## TG 20:3_22:5_22:6

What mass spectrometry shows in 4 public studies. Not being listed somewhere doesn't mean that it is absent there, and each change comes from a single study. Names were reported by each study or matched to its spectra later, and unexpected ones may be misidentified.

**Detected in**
adrenal gland (Mus musculus) — 1 study
testis (Mus musculus) — 1 study
liver (Mus musculus) — 1 study
blood plasma (Mus musculus) — 1 study

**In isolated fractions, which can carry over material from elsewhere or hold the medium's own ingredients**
heart, mitochondria (Mus musculus) — 1 study